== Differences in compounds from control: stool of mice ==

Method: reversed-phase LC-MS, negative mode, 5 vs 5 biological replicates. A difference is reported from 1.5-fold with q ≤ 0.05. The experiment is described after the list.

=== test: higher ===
Name	Factor
Biliverdin	9.5-fold
Serotonin	3.1-fold
Thymidine	2.8-fold

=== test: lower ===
Compound	Factor
Glucose 6-phosphate or Glucose 1-phosphate or Fructose 6-phosphate	220-fold
dTMP	29-fold
UMP	18-fold
6-Phosphogluconolactone	11-fold
Phosphate	5.6-fold
Ascorbic acid	3.2-fold
Dehydroascorbic acid	2.3-fold
gamma-Oxalocrotonic acid	2.1-fold

The two groups: 10 Gy irradiation vs not irradiated, both after iron dextran infusion. Mice were given iron dextran intravenously twice a week for two weeks, to mimic the iron overload seen in chronically transfused patients. They then received 10 Gy of caesium-137 gamma radiation, split into two doses three hours apart, or no radiation, and stool was collected afterwards for metabolite profiling. Doses this high destroy the bone marrow, as in conditioning before stem cell transplantation, and also injure the intestinal lining. Stool metabolites come from the host, the gut microbiota and the diet.

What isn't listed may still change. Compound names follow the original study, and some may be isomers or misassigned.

After irradiation the stool holds far less of several phosphorylated intermediates, including the hexose phosphates, 6-phosphogluconolactone, dTMP and UMP, while thymidine rises. The hexose phosphate signal cannot tell glucose 6-phosphate, glucose 1-phosphate and fructose 6-phosphate apart. Biliverdin, a breakdown product of heme, is higher; radiation damage to the gut wall can let blood into the lumen, which may contribute.